# Arabidopsis thaliana At4g24130, (thale cress) hypothetical protein

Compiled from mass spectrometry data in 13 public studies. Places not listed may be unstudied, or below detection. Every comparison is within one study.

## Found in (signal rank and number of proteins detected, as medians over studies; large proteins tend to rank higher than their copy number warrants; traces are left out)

* embryo | #510 of 1900 (1 study)
* root | #2000 of 6600 (5 studies, 880 to 3500)
* leaf | #2800 of 4300 (1 study)
* seedling | #3300 of 5700 (4 studies, 2700 to 3700)

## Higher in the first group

* whole seedlings of Arabidopsis thaliana Col-0 grown 3 days in the dark; 12 h white light vs 0 h (etiolated): 5.5x (n=3)
* whole seedlings of Arabidopsis thaliana Col-0 grown 3 days in the dark; 24 h white light vs 0 h (etiolated): 11x (n=3)
* whole seedlings of Arabidopsis thaliana Col-0 grown 3 days in the dark; 48 h white light vs 0 h (etiolated): 10x (n=3)
* whole seedlings of Arabidopsis thaliana Col-0 grown 3 days in the dark; 72 h white light vs 0 h (etiolated): 12x (n=3)
* whole seedlings of Arabidopsis thaliana Col-0 grown 3 days in the dark; 96 h white light vs 0 h (etiolated): 9.5x (n=3)
* Arabidopsis thaliana Col-0 plants; nitrogen starvation vs control with nitrogen: 2.7x (n=4)
* Arabidopsis thaliana plants; nitrogen starvation vs control with nitrogen, in atg5 knockout: 2.8x (n=4)
* Arabidopsis thaliana plants; nitrogen starvation vs control with nitrogen, in atg7 knockout: 2.6x (n=4)
* Arabidopsis thaliana plants; nitrogen starvation vs control with nitrogen, in atg8 nine-gene mutant: 2.2x (n=4)

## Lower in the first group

* 12-day-old Arabidopsis thaliana seedlings; snap33-1 mutant vs wild type: 1.7x (n=3)